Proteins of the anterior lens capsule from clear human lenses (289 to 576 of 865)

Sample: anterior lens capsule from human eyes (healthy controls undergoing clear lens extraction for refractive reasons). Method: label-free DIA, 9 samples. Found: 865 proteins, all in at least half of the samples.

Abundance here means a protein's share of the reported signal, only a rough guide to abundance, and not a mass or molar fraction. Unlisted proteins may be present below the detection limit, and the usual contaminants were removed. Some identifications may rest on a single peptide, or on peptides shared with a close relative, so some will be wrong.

| symbol | protein name | share (ppm) |
| --- | --- | --- |
| ATP5PB | ATP synthase peripheral stalk subunit b, mitochondrial | 84 |
| ARSI | Arylsulfatase I | 84 |
| H1-0 | Histone H1.0 | 83 |
| SPON1 | Spondin-1 | 82 |
| LTBP1 | Latent-transforming growth factor beta-binding protein 1 | 82 |
| TTR | Transthyretin | 81 |
| CYBRD1 | Plasma membrane ascorbate-dependent reductase CYBRD1 | 81 |
| CD55 | Complement decay-accelerating factor | 81 |
| YWHAZ | 14-3-3 protein zeta/delta | 81 |
| RPS6 | Small ribosomal subunit protein eS6 | 80 |
| RPL35 | Large ribosomal subunit protein uL29 | 79 |
| LMNB2 | Lamin-B2 | 78 |
| RPL8 | Large ribosomal subunit protein uL2 | 78 |
| ST6GALNAC4 | Alpha-N-acetyl-neuraminyl-2,3-beta-galactosyl-1,3-N-acetyl-galactosaminide alpha-2,6-sialyltransferase | 78 |
| APOC1 | Apolipoprotein C-I | 77 |
| TFRC | Transferrin receptor protein 1 | 77 |
| VWA2 | von Willebrand factor A domain-containing protein 2 | 77 |
| ATP5MF | ATP synthase F(0) complex subunit f, mitochondrial | 77 |
| BCAM | Basal cell adhesion molecule | 76 |
| CCDC3 | Coiled-coil domain-containing protein 3 | 76 |
| F5 | Coagulation factor V | 76 |
| HNRNPH1 | Heterogeneous nuclear ribonucleoprotein H | 76 |
| COMT | Catechol O-methyltransferase | 76 |
| RPS4X | Small ribosomal subunit protein eS4, X isoform | 75 |
| HEXB | Beta-hexosaminidase subunit beta | 74 |
| WFS1 | Wolframin | 74 |
| VKORC1 | Vitamin K epoxide reductase complex subunit 1 | 74 |
| RPS8 | Small ribosomal subunit protein eS8 | 73 |
| PDIA6 | Protein disulfide-isomerase A6 | 73 |
| FAT1 | Protocadherin Fat 1 | 73 |
| SDHA | Succinate dehydrogenase [ubiquinone] flavoprotein subunit, mitochondrial | 71 |
| SRSF3 | Serine/arginine-rich splicing factor 3 | 71 |
| PHB2 | Prohibitin-2 | 70 |
| CNMD | Leukocyte cell-derived chemotaxin 1 | 70 |
| CHCHD3 | MICOS complex subunit MIC19 | 69 |
| RPS13 | Small ribosomal subunit protein uS15 | 69 |
| SERPINF1 | Pigment epithelium-derived factor | 68 |
| EEF1A1/EEF1A1P5 | Elongation factor 1-alpha 1 | 68 |
| SHPRH | E3 ubiquitin-protein ligase SHPRH | 67 |
| RPL31 | Large ribosomal subunit protein eL31 | 67 |
| RBMX | RNA-binding motif protein, X chromosome | 67 |
| RPL3 | Large ribosomal subunit protein uL3 | 67 |
| ATP2A2 | Sarcoplasmic/endoplasmic reticulum calcium ATPase 2 | 66 |
| RAB1A | Ras-related protein Rab-1A | 66 |
| RPL14 | Large ribosomal subunit protein eL14 | 66 |
| VWA1 | von Willebrand factor A domain-containing protein 1 | 65 |
| CDC42 | Cell division control protein 42 homolog | 65 |
| NDUFA4L2 | NADH dehydrogenase [ubiquinone] 1 alpha subcomplex subunit 4-like 2 | 65 |
| NONO | Non-POU domain-containing octamer-binding protein | 64 |
| CALR | Calreticulin | 63 |
| ITM2C | Integral membrane protein 2C | 62 |
| RAB14 | Ras-related protein Rab-14 | 62 |
| NDUFB10 | NADH dehydrogenase [ubiquinone] 1 beta subcomplex subunit 10 | 62 |
| UGT3A2 | UDP-glucuronosyltransferase 3A2 | 62 |
| S100A9 | Protein S100-A9 | 62 |
| RPS26/RPS26P11 | Small ribosomal subunit protein eS26 | 61 |
| VDAC3 | Non-selective voltage-gated ion channel VDAC3 | 61 |
| ALDOA | Fructose-bisphosphate aldolase A | 61 |
| RPS3 | Small ribosomal subunit protein uS3 | 61 |
| LANCL1 | Glutathione S-transferase LANCL1 | 61 |
| RPLP0 | Large ribosomal subunit protein uL10 | 60 |
| CYB5R1 | NADH-cytochrome b5 reductase 1 | 60 |
| LOXL3 | Lysyl oxidase homolog 3 | 60 |
| CTNND1 | Catenin delta-1 | 60 |
| CPB2 | Carboxypeptidase B2 | 60 |
| SEC22B | Vesicle-trafficking protein SEC22b | 60 |
| RPL29 | Large ribosomal subunit protein eL29 | 60 |
| APRT | Adenine phosphoribosyltransferase | 59 |
| PCSK6 | Proprotein convertase subtilisin/kexin type 6 | 59 |
| RPS18 | Small ribosomal subunit protein uS13 | 59 |
| RPS20 | Small ribosomal subunit protein uS10 | 59 |
| LGALS1 | Galectin-1 | 59 |
| TRIM74/TRIM73/TRIM50 | Tripartite motif-containing protein 74 | 59 |
| MTCH1 | Mitochondrial carrier homolog 1 | 58 |
| RPL10 | Large ribosomal subunit protein uL16 | 58 |
| ADGRA3 | Adhesion G protein-coupled receptor A3 | 58 |
| CLTC | Clathrin heavy chain 1 | 58 |
| ABCB6 | ATP-binding cassette sub-family B member 6 | 58 |
| SLC25A4 | ADP/ATP translocase 1 | 58 |
| RPL12 | Large ribosomal subunit protein uL11 | 57 |
| GXYLT2 | Glucoside xylosyltransferase 2 | 57 |
| ANXA11 | Annexin A11 | 57 |
| B3GALT6 | Beta-1,3-galactosyltransferase 6 | 56 |
| CXCL16 | C-X-C motif chemokine 16 | 56 |
| S100A11 | Protein S100-A11 | 56 |
| DDOST | Dolichyl-diphosphooligosaccharide--protein glycosyltransferase 48 kDa subunit | 56 |
| CYCS | Cytochrome c | 56 |
| PMEL | Melanocyte protein PMEL | 55 |
| SPOCK3 | Testican-3 | 55 |
| UQCRQ | Cytochrome b-c1 complex subunit 8 | 55 |
| S100A8 | Protein S100-A8 | 54 |
| ANXA4 | Annexin A4 | 54 |
| WSCD2 | Sialate:O-sulfotransferase 2 | 54 |
| SFPQ | Splicing factor, proline- and glutamine-rich | 54 |
| ACSL3 | Fatty acid CoA ligase Acsl3 | 52 |
| HADHB | Trifunctional enzyme subunit beta, mitochondrial | 52 |
| ALDH2 | Aldehyde dehydrogenase, mitochondrial | 52 |
| PRKCSH | Glucosidase 2 subunit beta | 52 |
| TOR1A | Torsin-1A | 52 |
| GNAS | Guanine nucleotide-binding protein G(s) subunit alpha isoforms XLas | 52 |
| IDUA | Alpha-L-iduronidase | 51 |
| RPL5 | Large ribosomal subunit protein uL18 | 51 |
| SLC25A11 | Mitochondrial 2-oxoglutarate/malate carrier protein | 51 |
| RPN1 | Dolichyl-diphosphooligosaccharide--protein glycosyltransferase subunit 1 | 51 |
| SLC2A3 | Solute carrier family 2, facilitated glucose transporter member 3 | 51 |
| CYB5R3 | NADH-cytochrome b5 reductase 3 | 51 |
| RPL11 | Large ribosomal subunit protein uL5 | 51 |
| P4HB | Protein disulfide-isomerase | 51 |
| ACO2 | Aconitate hydratase, mitochondrial | 51 |
| NDUFA13 | NADH dehydrogenase [ubiquinone] 1 alpha subcomplex subunit 13 | 50 |
| CD47 | Leukocyte surface antigen CD47 | 50 |
| RPS9 | Small ribosomal subunit protein uS4 | 50 |
| CTNNB1 | Catenin beta-1 | 50 |
| NDUFA12 | NADH dehydrogenase [ubiquinone] 1 alpha subcomplex subunit 12 | 49 |
| ILVBL | 2-hydroxyacyl-CoA lyase 2 | 49 |
| HNRNPU | Heterogeneous nuclear ribonucleoprotein U | 49 |
| ALDOC | Fructose-bisphosphate aldolase C | 49 |
| GAL3ST4 | Galactose-3-O-sulfotransferase 4 | 49 |
| SERPINE3 | Serpin E3 | 49 |
| CRYBA1 | Beta-crystallin A3 | 48 |
| RPL10A | Large ribosomal subunit protein uL1 | 48 |
| RAB13 | Ras-related protein Rab-13 | 48 |
| GDF15 | Growth/differentiation factor 15 | 48 |
| HSD17B2 | 17-beta-hydroxysteroid dehydrogenase type 2 | 47 |
| RPL18A | Large ribosomal subunit protein eL20 | 47 |
| PFKL | ATP-dependent 6-phosphofructokinase, liver type | 47 |
| ATP2B4 | Plasma membrane calcium-transporting ATPase 4 | 47 |
| IGKC | Immunoglobulin kappa constant | 46 |
| SRSF7 | Serine/arginine-rich splicing factor 7 | 46 |
| MAN1A1 | Mannosyl-oligosaccharide 1,2-alpha-mannosidase IA | 46 |
| BSG | Basigin | 46 |
| RPS19 | Small ribosomal subunit protein eS19 | 46 |
| ACADVL | Very long-chain specific acyl-CoA dehydrogenase, mitochondrial | 46 |
| CHRD | Chordin | 46 |
| RAB11B | Ras-related protein Rab-11B | 45 |
| FGF22 | Fibroblast growth factor 22 | 45 |
| PCOLCE2 | Procollagen C-endopeptidase enhancer 2 | 45 |
| FABP5 | Fatty acid-binding protein 5 | 45 |
| RPL28 | Large ribosomal subunit protein eL28 | 45 |
| TMED10 | Transmembrane emp24 domain-containing protein 10 | 45 |
| CBR1 | Carbonyl reductase [NADPH] 1 | 44 |
| IMMT | MICOS complex subunit MIC60 | 44 |
| AGPAT1 | 1-acyl-sn-glycerol-3-phosphate acyltransferase alpha | 44 |
| RAB2A | Ras-related protein Rab-2A | 44 |
| RPL30 | Large ribosomal subunit protein eL30 | 43 |
| SRSF1 | Serine/arginine-rich splicing factor 1 | 43 |
| SNED1 | Sushi, nidogen and EGF-like domain-containing protein 1 | 42 |
| RPS11 | Small ribosomal subunit protein uS17 | 42 |
| MEGF6 | Multiple epidermal growth factor-like domains protein 6 | 42 |
| ITGB1 | Integrin beta-1 | 42 |
| HSD17B12 | Very-long-chain 3-oxoacyl-CoA reductase | 42 |
| RPL19 | Large ribosomal subunit protein eL19 | 42 |
| HBA1 | Hemoglobin subunit alpha | 42 |
| TPI1 | Triosephosphate isomerase | 41 |
| QSOX1 | Sulfhydryl oxidase 1 | 41 |
| PRDX4 | Peroxiredoxin-4 | 41 |
| SACM1L | Phosphatidylinositol-3-phosphatase SAC1 | 41 |
| GRIA4 | Glutamate receptor 4 | 41 |
| MFAP4 | Microfibril-associated glycoprotein 4 | 41 |
| RPL21 | Large ribosomal subunit protein eL21 | 41 |
| REEP5 | Receptor expression-enhancing protein 5 | 41 |
| TP53I13 | Tumor protein p53-inducible protein 13 | 41 |
| PGK1 | Phosphoglycerate kinase 1 | 41 |
| CKAP4 | Cytoskeleton-associated protein 4 | 40 |
| LPL | Lipoprotein lipase | 40 |
| IGFBP5 | Insulin-like growth factor-binding protein 5 | 40 |
| RPS16 | Small ribosomal subunit protein uS9 | 40 |
| SRPX | Sushi repeat-containing protein SRPX | 40 |
| NDUFS2 | NADH dehydrogenase [ubiquinone] iron-sulfur protein 2, mitochondrial | 40 |
| NDUFV1 | NADH dehydrogenase [ubiquinone] flavoprotein 1, mitochondrial | 40 |
| DCT | L-dopachrome tautomerase | 40 |
| EPB41L2 | Band 4.1-like protein 2 | 39 |
| PDGFA | Platelet-derived growth factor subunit A | 39 |
| FLNB | Filamin-B | 39 |
| RPS5 | Small ribosomal subunit protein uS7 | 39 |
| SNRPD3 | Small nuclear ribonucleoprotein Sm D3 | 39 |
| LMAN1 | Protein ERGIC-53 | 38 |
| GLUD1 | Glutamate dehydrogenase 1, mitochondrial | 38 |
| RAB10 | Ras-related protein Rab-10 | 38 |
| EEF2 | Elongation factor 2 | 38 |
| LFNG | Beta-1,3-N-acetylglucosaminyltransferase lunatic fringe | 37 |
| GNB1 | Guanine nucleotide-binding protein G(I)/G(S)/G(T) subunit beta-1 | 37 |
| CRYBB1 | Beta-crystallin B1 | 37 |
| NDUFA9 | NADH dehydrogenase [ubiquinone] 1 alpha subcomplex subunit 9, mitochondrial | 37 |
| RHOA | Transforming protein RhoA | 37 |
| ADAM10 | Disintegrin and metalloproteinase domain-containing protein 10 | 37 |
| RNASE4 | Ribonuclease 4 | 36 |
| CADM3 | Cell adhesion molecule 3 | 36 |
| RPS7 | Small ribosomal subunit protein eS7 | 36 |
| RPS15A | Small ribosomal subunit protein uS8 | 36 |
| ANXA7 | Annexin A7 | 36 |
| TMEM43 | Transmembrane protein 43 | 36 |
| PRDX1 | Peroxiredoxin-1 | 36 |
| PDHA1 | Pyruvate dehydrogenase E1 component subunit alpha, somatic form, mitochondrial | 36 |
| B4GAT1 | Beta-1,4-glucuronyltransferase 1 | 36 |
| UBE2D3/UBE2D2 | Ubiquitin-conjugating enzyme E2 D3 | 36 |
| NDUFS1 | NADH-ubiquinone oxidoreductase 75 kDa subunit, mitochondrial | 36 |
| C4B | Complement C4-B | 36 |
| RPL17 | Large ribosomal subunit protein uL22 | 35 |
| TUBB4B | Tubulin beta-4B chain | 35 |
| GREM2 | Gremlin-2 | 35 |
| MAMDC2 | MAM domain-containing protein 2 | 35 |
| CNTNAP3 | Contactin-associated protein-like 3 | 35 |
| HSPA2 | Heat shock-related 70 kDa protein 2 | 35 |
| HNRNPA3 | Heterogeneous nuclear ribonucleoprotein A3 | 35 |
| TAF15 | TATA-binding protein-associated factor 2N | 35 |
| RACK1 | Small ribosomal subunit protein RACK1 | 34 |
| HACD3 | Very-long-chain (3R)-3-hydroxyacyl-CoA dehydratase 3 | 34 |
| PDGFD | Platelet-derived growth factor D | 34 |
| GPM6A | Neuronal membrane glycoprotein M6-a | 34 |
| TOR2A | Torsin-2A | 33 |
| AZGP1 | Zinc-alpha-2-glycoprotein | 33 |
| RPL27A | Large ribosomal subunit protein uL15 | 33 |
| TUBB4A | Tubulin beta-4A chain | 32 |
| NMB | Neuromedin-B | 32 |
| ATP5MK | ATP synthase F(0) complex subunit k, mitochondrial | 32 |
| DLST | Dihydrolipoyllysine-residue succinyltransferase component of 2-oxoglutarate dehydrogenase complex, mitochondrial | 32 |
| ACADM | Medium-chain specific acyl-CoA dehydrogenase, mitochondrial | 32 |
| MBOAT7 | Membrane-bound acylglycerophosphatidylinositol O-acyltransferase MBOAT7 | 32 |
| GAS6 | Growth arrest-specific protein 6 | 32 |
| GSTM3 | Glutathione S-transferase Mu 3 | 32 |
| CTSZ | Cathepsin Z | 32 |
| CD151 | CD151 antigen | 31 |
| CRB2 | Protein crumbs homolog 2 | 31 |
| CRYBA4 | Beta-crystallin A4 | 31 |
| RAB5B | Ras-related protein Rab-5B | 31 |
| ECHS1 | Enoyl-CoA hydratase, mitochondrial | 31 |
| ACTN4 | Alpha-actinin-4 | 31 |
| SRSF6 | Serine/arginine-rich splicing factor 6 | 30 |
| TMED7 | Transmembrane emp24 domain-containing protein 7 | 30 |
| FAM20A | Pseudokinase FAM20A | 30 |
| NDUFB7 | NADH dehydrogenase [ubiquinone] 1 beta subcomplex subunit 7 | 30 |
| SCCPDH | Saccharopine dehydrogenase-like oxidoreductase | 30 |
| MMP28 | Matrix metalloproteinase-28 | 30 |
| GPX4 | Phospholipid hydroperoxide glutathione peroxidase GPX4 | 30 |
| UQCRFS1 | Cytochrome b-c1 complex subunit Rieske, mitochondrial | 30 |
| CS | Citrate synthase, mitochondrial | 30 |
| APMAP | Adipocyte plasma membrane-associated protein | 29 |
| PHB1 | Prohibitin 1 | 29 |
| CST3 | Cystatin-C | 29 |
| PRG4 | Proteoglycan 4 | 29 |
| CLCA2 | Calcium-activated chloride channel regulator 2 | 29 |
| ACAA2 | 3-ketoacyl-CoA thiolase, mitochondrial | 29 |
| TF | Serotransferrin | 29 |
| MOGS | Mannosyl-oligosaccharide glucosidase | 29 |
| ALDH6A1 | Methylmalonate-semialdehyde/malonate-semialdehyde dehydrogenase [acylating], mitochondrial | 29 |
| NDUFB4 | NADH dehydrogenase [ubiquinone] 1 beta subcomplex subunit 4 | 29 |
| ATP11B | Phospholipid-transporting ATPase IF | 29 |
| TLL2 | Tolloid-like protein 2 | 28 |
| FBLN1 | Fibulin-1 | 28 |
| WNT5B | Protein Wnt-5b | 28 |
| PRXL2A | Peroxiredoxin-like 2A | 28 |
| DPYSL2 | Dihydropyrimidinase-related protein 2 | 28 |
| BMP3 | Bone morphogenetic protein 3 | 28 |
| ITM2B | Integral membrane protein 2B | 27 |
| RPS23 | Small ribosomal subunit protein uS12 | 27 |
| RPS3A | Small ribosomal subunit protein eS1 | 27 |
| CAMP | Cathelicidin antimicrobial peptide | 27 |
| NME3 | Nucleoside diphosphate kinase 3 | 27 |
| RPL22 | Large ribosomal subunit protein eL22 | 27 |
| P4HA1 | Prolyl 4-hydroxylase subunit alpha-1 | 27 |
| FKBP2 | Peptidyl-prolyl cis-trans isomerase FKBP2 | 26 |
| NQO1 | NAD(P)H dehydrogenase [quinone] 1 | 26 |
| CPXM2 | Inactive carboxypeptidase-like protein X2 | 26 |
| HP1BP3 | Heterochromatin protein 1-binding protein 3 | 26 |
| ST6GALNAC5 | Alpha-N-acetylgalactosaminide alpha-2,6-sialyltransferase 5 | 26 |
| CHID1 | Chitinase domain-containing protein 1 | 26 |
| SFXN1 | Sideroflexin-1 | 26 |
| TOR1B | Torsin-1B | 26 |
| RAB6A | Ras-related protein Rab-6A | 26 |
| CYTL1 | Cytokine-like protein 1 | 26 |
| IGLC2/IGLC3 | Immunoglobulin lambda constant 2 | 26 |
| C1QC | Complement C1q subcomponent subunit C | 25 |
| B3GALT5 | Beta-1,3-galactosyltransferase 5 | 25 |
| RPS25 | Small ribosomal subunit protein eS25 | 25 |
| THY1 | Thy-1 membrane glycoprotein | 25 |
| PGAM1 | Phosphoglycerate mutase 1 | 25 |
| DLD | Dihydrolipoyl dehydrogenase, mitochondrial | 25 |
| MTCH2 | Mitochondrial carrier homolog 2 | 25 |
| TRAP1 | Heat shock protein 75 kDa, mitochondrial | 25 |
| BMP7 | Bone morphogenetic protein 7 | 24 |
| GLA | Alpha-galactosidase A | 24 |
| CPQ | Carboxypeptidase Q | 24 |
| GAL3ST1 | Galactosylceramide sulfotransferase | 24 |
| ATP5IF1 | ATPase inhibitor, mitochondrial | 24 |
| RAB5C | Ras-related protein Rab-5C | 24 |
| ACP2 | Lysosomal acid phosphatase | 24 |
| PKP1 | Plakophilin-1 | 24 |